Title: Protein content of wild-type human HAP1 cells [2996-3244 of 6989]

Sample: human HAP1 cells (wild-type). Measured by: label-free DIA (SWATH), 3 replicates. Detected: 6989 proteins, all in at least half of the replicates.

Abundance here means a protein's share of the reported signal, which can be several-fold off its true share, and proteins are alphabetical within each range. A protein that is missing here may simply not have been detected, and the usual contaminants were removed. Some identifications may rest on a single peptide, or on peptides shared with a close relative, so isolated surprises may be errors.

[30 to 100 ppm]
- ABCC1 (Multidrug resistance-associated protein 1) [P33527]
- ABCC5 (ATP-binding cassette sub-family C member 5) [O15440]
- ACSM2A (Acyl-coenzyme A synthetase ACSM2A, mitochondrial) [Q08AH3]
- ADI1 (Acireductone dioxygenase) [Q9BV57]
- AFDN (Afadin) [P55196]
- AGRN (Agrin) [O00468]
- AIFM2 (Ferroptosis suppressor protein 1) [Q9BRQ8]
- AP2A2 (AP-2 complex subunit alpha-2) [O94973]
- ARFGAP1 (ADP-ribosylation factor GTPase-activating protein 1) [Q8N6T3]
- ARFGEF1 (Brefeldin A-inhibited guanine nucleotide-exchange protein 1) [Q9Y6D6]
- ARHGEF40 (Rho guanine nucleotide exchange factor 40) [Q8TER5]
- ARIH2 (E3 ubiquitin-protein ligase ARIH2) [O95376]
- ASMTL (Probable bifunctional dTTP/UTP pyrophosphatase/methyltransferase protein) [O95671]
- ATP11C (Phospholipid-transporting ATPase IG) [Q8NB49]
- ATP6V0A2 (V-type proton ATPase 116 kDa subunit a 2) [Q9Y487]
- ATRAID (All-trans retinoic acid-induced differentiation factor) [Q6UW56]
- ATRX (Transcriptional regulator ATRX) [P46100]
- BCAT2 (Branched-chain-amino-acid aminotransferase, mitochondrial) [O15382]
- BCKDHB (2-oxoisovalerate dehydrogenase subunit beta, mitochondrial) [P21953]
- BNIP3 (BCL2/adenovirus E1B 19 kDa protein-interacting protein 3) [Q12983]
- BRCC3 (Lys-63-specific deubiquitinase BRCC36) [P46736]
- BRD2 (Bromodomain-containing protein 2) [P25440]
- CBR3 (Carbonyl reductase [NADPH] 3) [O75828]
- CCDC91 (Coiled-coil domain-containing protein 91) [Q7Z6B0]
- CCNK (Cyclin-K) [O75909]
- CD70 (CD70 antigen) [P32970]
- CD81 (CD81 antigen) [P60033]
- CDC23 (Cell division cycle protein 23 homolog) [Q9UJX2]
- CDCA2 (Cell division cycle-associated protein 2) [Q69YH5]
- CDKN2AIP (CDKN2A-interacting protein) [Q9NXV6]
- CENPH (Centromere protein H) [Q9H3R5]
- CHD1 (Chromodomain-helicase-DNA-binding protein 1) [O14646]
- CHD1L (Chromodomain-helicase-DNA-binding protein 1-like) [Q86WJ1]
- CHML (Rab proteins geranylgeranyltransferase component A 2) [P26374]
- CHPT1 (Cholinephosphotransferase 1) [Q8WUD6]
- CIAO2B (Cytosolic iron-sulfur assembly component 2B) [Q9Y3D0]
- CLPTM1L (Lipid scramblase CLPTM1L) [Q96KA5]
- CLTA (Clathrin light chain A) [P09496]
- CNOT2 (CCR4-NOT transcription complex subunit 2) [Q9NZN8]
- CNOT3 (CCR4-NOT transcription complex subunit 3) [O75175]
- CNOT6 (CCR4-NOT transcription complex subunit 6) [Q9ULM6]
- COBLL1 (Cordon-bleu protein-like 1) [Q53SF7]
- COPS7B (COP9 signalosome complex subunit 7b) [Q9H9Q2]
- CPSF4 (Cleavage and polyadenylation specificity factor subunit 4) [O95639]
- CTCF (Transcriptional repressor CTCF) [P49711]
- CTSA (Lysosomal protective protein) [P10619]
- CXorf38 (Uncharacterized protein CXorf38) [Q8TB03]
- DDRGK1 (DDRGK domain-containing protein 1) [Q96HY6]
- DDX10 (Probable ATP-dependent RNA helicase DDX10) [Q13206]
- DDX31 (ATP-dependent DNA helicase DDX31) [Q9H8H2]
- DHX38 (Pre-mRNA-splicing factor ATP-dependent RNA helicase PRP16) [Q92620]
- DHX40 (Probable ATP-dependent RNA helicase DHX40) [Q8IX18]
- DICER1 (Endoribonuclease Dicer) [Q9UPY3]
- DIP2B (Disco-interacting protein 2 homolog B) [Q9P265]
- DLG3 (Disks large homolog 3) [Q92796]
- DPH1 (2-(3-amino-3-carboxypropyl)histidine synthase subunit 1) [Q9BZG8]
- DUSP3 (Dual specificity protein phosphatase 3) [P51452]
- EHMT1 (Histone-lysine N-methyltransferase EHMT1) [Q9H9B1]
- EIF4E2 (Eukaryotic translation initiation factor 4E type 2) [O60573]
- EIF4G3 (Eukaryotic translation initiation factor 4 gamma 3) [O43432]
- EMC3 (ER membrane protein complex subunit 3) [Q9P0I2]
- ERCC4 (DNA repair endonuclease XPF) [Q92889]
- ERI1 (3'-5' exoribonuclease 1) [Q8IV48]
- ESYT2 (Extended synaptotagmin-2) [A0FGR8]
- EYA3 (Protein phosphatase EYA3) [Q99504]
- FAM114A2 (Protein FAM114A2) [Q9NRY5]
- GIT1 (ARF GTPase-activating protein GIT1) [Q9Y2X7]
- GMPR2 (GMP reductase 2) [Q9P2T1]
- GNB4 (Guanine nucleotide-binding protein subunit beta-4) [Q9HAV0]
- GNPNAT1 (Glucosamine 6-phosphate N-acetyltransferase) [Q96EK6]
- GOLGA2 (Golgin subfamily A member 2) [Q08379]
- GOLIM4 (Golgi integral membrane protein 4) [O00461]
- GPX7 (Glutathione peroxidase 7) [Q96SL4]
- GPX8 (Probable glutathione peroxidase 8) [Q8TED1]
- GRK2 (Beta-adrenergic receptor kinase 1) [P25098]
- GSK3A (Glycogen synthase kinase-3 alpha) [P49840]
- GSTK1 (Glutathione S-transferase kappa 1) [Q9Y2Q3]
- GTF2A1 (Transcription initiation factor IIA subunit 1) [P52655]
- GTF2B (Transcription initiation factor IIB) [Q00403]
- GTF2E1 (General transcription factor IIE subunit 1) [P29083]
- HDAC3 (Histone deacetylase 3) [O15379]
- HEATR3 (HEAT repeat-containing protein 3) [Q7Z4Q2]
- HIP1R (Huntingtin-interacting protein 1-related protein) [O75146]
- HMGB3 (High mobility group protein B3) [O15347]
- HPCAL1 (Hippocalcin-like protein 1) [P37235]
- HTT (Huntingtin) [P42858]
- IFRD2 (Interferon-related developmental regulator 2) [Q12894]
- IK (Protein Red) [Q13123]
- INTS1 (Integrator complex subunit 1) [Q8N201]
- IREB2 (Iron-responsive element-binding protein 2) [P48200]
- ITGAV (Integrin alpha-V) [P06756]
- ITPR3 (Inositol 1,4,5-trisphosphate-gated calcium channel ITPR3) [Q14573]
- KCTD15 (BTB/POZ domain-containing protein KCTD15) [Q96SI1]
- KDM4B (Lysine-specific demethylase 4B) [O94953]
- KEAP1 (Kelch-like ECH-associated protein 1) [Q14145]
- KIN (DNA/RNA-binding protein KIN17) [O60870]
- LAMA5 (Laminin subunit alpha-5) [O15230]
- LAMB3 (Laminin subunit beta-3) [Q13751]
- LAMTOR2 (Ragulator complex protein LAMTOR2) [Q9Y2Q5]
- LMF2 (Lipase maturation factor 2) [Q9BU23]
- LMO7 (LIM domain only protein 7) [Q8WWI1]
- LNPK (Endoplasmic reticulum junction formation protein lunapark) [Q9C0E8]
- LRRFIP1 (Leucine-rich repeat flightless-interacting protein 1) [Q32MZ4]
- LSM4 (U6 snRNA-associated Sm-like protein LSm4) [Q9Y4Z0]
- MAN2A1 (Alpha-mannosidase 2) [Q16706]
- MAP2K3 (Dual specificity mitogen-activated protein kinase kinase 3) [P46734]
- MAPK3 (Mitogen-activated protein kinase 3) [P27361]
- MAPK6 (Mitogen-activated protein kinase 6) [Q16659]
- MARS2 (Methionine--tRNA ligase, mitochondrial) [Q96GW9]
- MAVS (Mitochondrial antiviral-signaling protein) [Q7Z434]
- MBOAT7 (Membrane-bound acylglycerophosphatidylinositol O-acyltransferase MBOAT7) [Q96N66]
- MCCC2 (Methylcrotonoyl-CoA carboxylase beta chain, mitochondrial) [Q9HCC0]
- MED14 (Mediator of RNA polymerase II transcription subunit 14) [O60244]
- MED15 (Mediator of RNA polymerase II transcription subunit 15) [Q96RN5]
- MED17 (Mediator of RNA polymerase II transcription subunit 17) [Q9NVC6]
- MMGT1 (ER membrane protein complex subunit 5) [Q8N4V1]
- MNAT1 (CDK-activating kinase assembly factor MAT1) [P51948]
- MOCS2 (Molybdopterin synthase catalytic subunit) [O96007]
- MPP2 (MAGUK p55 subfamily member 2) [Q14168]
- MPZL1 (Myelin protein zero-like protein 1) [O95297]
- MRPL22 (Large ribosomal subunit protein uL22m) [Q9NWU5]
- MRPL28 (Large ribosomal subunit protein bL28m) [Q13084]
- MRPL53 (Large ribosomal subunit protein mL53) [Q96EL3]
- MRPS24 (Small ribosomal subunit protein uS3m) [Q96EL2]
- MRPS35 (Small ribosomal subunit protein mS35) [P82673]
- MSH3 (DNA mismatch repair protein Msh3) [P20585]
- MTOR (Serine/threonine-protein kinase mTOR) [P42345]
- MYO10 (Unconventional myosin-X) [Q9HD67]
- MYO5A (Unconventional myosin-Va) [Q9Y4I1]
- NAGK (N-acetyl-D-glucosamine kinase) [Q9UJ70]
- NAPRT (Nicotinate phosphoribosyltransferase) [Q6XQN6]
- NBN (Nibrin) [O60934]
- NDC80 (Kinetochore protein NDC80 homolog) [O14777]
- NDUFAF4 (NADH dehydrogenase [ubiquinone] 1 alpha subcomplex assembly factor 4) [Q9P032]
- NECAP1 (Adaptin ear-binding coat-associated protein 1) [Q8NC96]
- NELFB (Negative elongation factor B) [Q8WX92]
- NQO2 (Ribosyldihydronicotinamide dehydrogenase [quinone]) [P16083]
- NUDT2 (Bis(5'-nucleosyl)-tetraphosphatase [asymmetrical]) [P50583]
- NUDT4 (Diphosphoinositol polyphosphate phosphohydrolase 2) [Q9NZJ9]
- NUSAP1 (Nucleolar and spindle-associated protein 1) [Q9BXS6]
- ORC5 (Origin recognition complex subunit 5) [O43913]
- ORC6 (Origin recognition complex subunit 6) [Q9Y5N6]
- OTUD4 (OTU domain-containing protein 4) [Q01804]
- PCID2 (PCI domain-containing protein 2) [Q5JVF3]
- PDK3 ([Pyruvate dehydrogenase (acetyl-transferring)] kinase isozyme 3, mitochondrial) [Q15120]
- PIP5K1A (Phosphatidylinositol 4-phosphate 5-kinase type-1 alpha) [Q99755]
- PKMYT1 (Membrane-associated tyrosine- and threonine-specific cdc2-inhibitory kinase) [Q99640]
- PLS1 (Plastin-1) [Q14651]
- POLE (DNA polymerase epsilon catalytic subunit A) [Q07864]
- POLR1F (DNA-directed RNA polymerase I subunit RPA43) [Q3B726]
- POLR3C (DNA-directed RNA polymerase III subunit RPC3) [Q9BUI4]
- POLR3D (DNA-directed RNA polymerase III subunit RPC4) [P05423]
- PPHLN1 (Periphilin-1) [Q8NEY8]
- PPIL3 (Peptidyl-prolyl cis-trans isomerase-like 3) [Q9H2H8]
- PPM1A (Protein phosphatase 1A) [P35813]
- PPP2R5C (Serine/threonine-protein phosphatase 2A 56 kDa regulatory subunit gamma isoform) [Q13362]
- PPP2R5E (Serine/threonine-protein phosphatase 2A 56 kDa regulatory subunit epsilon isoform) [Q16537]
- PRKD2 (Serine/threonine-protein kinase D2) [Q9BZL6]
- PRODH (Proline dehydrogenase 1, mitochondrial) [O43272]
- PSME4 (Proteasome activator complex subunit 4) [Q14997]
- PTER (N-acetyltaurine hydrolase) [Q96BW5]
- PTGFRN (Prostaglandin F2 receptor negative regulator) [Q9P2B2]
- PTP4A1 (Protein tyrosine phosphatase type IVA 1) [Q93096]
- PVR (Poliovirus receptor) [P15151]
- PYCR2 (Pyrroline-5-carboxylate reductase 2) [Q96C36]
- RAD51 (DNA repair protein RAD51 homolog 1) [Q06609]
- RALBP1 (RalA-binding protein 1) [Q15311]
- RBFOX2 (RNA binding protein fox-1 homolog 2) [O43251]
- RBM38 (RNA-binding protein 38) [Q9H0Z9]
- RBM7 (RNA-binding protein 7) [Q9Y580]
- RBM8A (RNA-binding protein 8A) [Q9Y5S9]
- RDH10 (Retinol dehydrogenase 10) [Q8IZV5]
- REEP4 (Receptor expression-enhancing protein 4) [Q9H6H4]
- RELA (Transcription factor p65) [Q04206]
- RIOK1 (Serine/threonine-protein kinase RIO1) [Q9BRS2]
- RNASEH2C (Ribonuclease H2 subunit C) [Q8TDP1]
- RNF40 (E3 ubiquitin-protein ligase BRE1B) [O75150]
- RPS6KA1 (Ribosomal protein S6 kinase alpha-1) [Q15418]
- RRP15 (RRP15-like protein) [Q9Y3B9]
- RSBN1L (Lysine-specific demethylase RSBN1L) [Q6PCB5]
- RUFY1 (RUN and FYVE domain-containing protein 1) [Q96T51]
- SACS (Sacsin) [Q9NZJ4]
- SCML2 (Sex comb on midleg-like protein 2) [Q9UQR0]
- SCYL1 (N-terminal kinase-like protein) [Q96KG9]
- SCYL2 (SCY1-like protein 2) [Q6P3W7]
- SDF4 (45 kDa calcium-binding protein) [Q9BRK5]
- SENP3 (Sentrin-specific protease 3) [Q9H4L4]
- SGK3 (Serine/threonine-protein kinase Sgk3) [Q96BR1]
- SH3BGRL (Adapter SH3BGRL) [O75368]
- SKP2 (S-phase kinase-associated protein 2) [Q13309]
- SLC12A2 (Solute carrier family 12 member 2) [P55011]
- SLC35E2B (Solute carrier family 35 member E2B) [P0CK96]
- SLC38A1 (Sodium-coupled neutral amino acid symporter 1) [Q9H2H9]
- SMAD4 (Mothers against decapentaplegic homolog 4) [Q13485]
- SMARCAD1 (SWI/SNF-related matrix-associated actin-dependent regulator of chromatin subfamily A containing DEAD/H box 1) [Q9H4L7]
- SMARCC2 (SWI/SNF complex subunit SMARCC2) [Q8TAQ2]
- SMARCD2 (SWI/SNF-related matrix-associated actin-dependent regulator of chromatin subfamily D member 2) [Q92925]
- SPC25 (Kinetochore protein Spc25) [Q9HBM1]
- SPECC1L (Cytospin-A) [Q69YQ0]
- SREBF1 (Sterol regulatory element-binding protein 1) [P36956]
- STAM (Signal transducing adapter molecule 1) [Q92783]
- STRN (Striatin) [O43815]
- STX8 (Syntaxin-8) [Q9UNK0]
- SUFU (Suppressor of fused homolog) [Q9UMX1]
- SUN1 (SUN domain-containing protein 1) [O94901]
- SUPV3L1 (ATP-dependent RNA helicase SUPV3L1, mitochondrial) [Q8IYB8]
- TAB1 (TGF-beta-activated kinase 1 and MAP3K7-binding protein 1) [Q15750]
- TACC1 (Transforming acidic coiled-coil-containing protein 1) [O75410]
- TAF15 (TATA-binding protein-associated factor 2N) [Q92804]
- TAF4 (Transcription initiation factor TFIID subunit 4) [O00268]
- TAMM41 (Phosphatidate cytidylyltransferase, mitochondrial) [Q96BW9]
- TANC1 (Protein TANC1) [Q9C0D5]
- TEX264 (Testis-expressed protein 264) [Q9Y6I9]
- THOC1 (THO complex subunit 1) [Q96FV9]
- TJP2 (Tight junction protein 2) [Q9UDY2]
- TLN2 (Talin-2) [Q9Y4G6]
- TMED5 (Transmembrane emp24 domain-containing protein 5) [Q9Y3A6]
- TMEM70 (Transmembrane protein 70, mitochondrial) [Q9BUB7]
- TMEM9 (Proton-transporting V-type ATPase complex assembly regulator TMEM9) [Q9P0T7]
- TPMT (Thiopurine S-methyltransferase) [P51580]
- TPRKB (EKC/KEOPS complex subunit TPRKB) [Q9Y3C4]
- TPX2 (Targeting protein for Xklp2) [Q9ULW0]
- TRIM33 (E3 ubiquitin-protein ligase TRIM33) [Q9UPN9]
- TRIP4 (Activating signal cointegrator 1) [Q15650]
- TRIP6 (Thyroid receptor-interacting protein 6) [Q15654]
- TRMT1 (tRNA (guanine(26)-N(2))-dimethyltransferase) [Q9NXH9]
- TRMT1L (tRNA (guanine(27)-N(2))-dimethyltransferase) [Q7Z2T5]
- TRMT5 (tRNA (guanine(37)-N(1))-methyltransferase) [Q32P41]
- TTC19 (Tetratricopeptide repeat protein 19, mitochondrial) [Q6DKK2]
- TTK (Dual specificity protein kinase TTK) [P33981]
- UBE2G1 (Ubiquitin-conjugating enzyme E2 G1) [P62253]
- UPF2 (Regulator of nonsense transcripts 2) [Q9HAU5]
- USP16 (Ubiquitin carboxyl-terminal hydrolase 16) [Q9Y5T5]
- USP4 (Ubiquitin carboxyl-terminal hydrolase 4) [Q13107]
- VIRMA (Protein virilizer homolog) [Q69YN4]
- VKORC1 (Vitamin K epoxide reductase complex subunit 1) [Q9BQB6]
- VPS18 (Vacuolar protein sorting-associated protein 18 homolog) [Q9P253]
- VPS45 (Vacuolar protein sorting-associated protein 45) [Q9NRW7]
- WASH3P (Putative WAS protein family homolog 3) [C4AMC7]
- WASHC2A (WASH complex subunit 2A) [Q641Q2]
- WASHC4 (WASH complex subunit 4) [Q2M389]
- WDR26 (WD repeat-containing protein 26) [Q9H7D7]
- WDR4 (tRNA (guanine-N(7)-)-methyltransferase non-catalytic subunit WDR4) [P57081]
- WWC2 (Protein WWC2) [Q6AWC2]
- XPO4 (Exportin-4) [Q9C0E2]
- XPO6 (Exportin-6) [Q96QU8]
- ZC3H13 (Zinc finger CCCH domain-containing protein 13) [Q5T200]
- ZC3HC1 (Zinc finger C3HC-type protein 1) [Q86WB0]
- ZNF622 (Cytoplasmic 60S subunit biogenesis factor ZNF622) [Q969S3]